## EI24 (EI24 autophagy associated transmembrane protein) in Sus scrofa [F1S776]

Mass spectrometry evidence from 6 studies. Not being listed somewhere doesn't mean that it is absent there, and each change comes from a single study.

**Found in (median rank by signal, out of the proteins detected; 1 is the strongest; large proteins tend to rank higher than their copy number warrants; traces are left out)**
- ileum	no. 1100 of 3300 (1 study)
- jejunum	no. 1400 of 3500 (1 study)
- pancreatic ductal organoids	no. 2300 of 8300 (1 study)
- lung	no. 2300 of 6100 (1 study)
- pancreas	no. 2300 of 6500 (2 studies, 2100 to 2600)
- duodenum	no. 1800 of 3500 (1 study)
- cecum	no. 2000 of 3500 (1 study)
- stomach pylorus	no. 2000 of 3000 (1 study)
- proximal colon	no. 2200 of 3500 (1 study)
- longissimus dorsi muscle	no. 2800 of 5100 (1 study)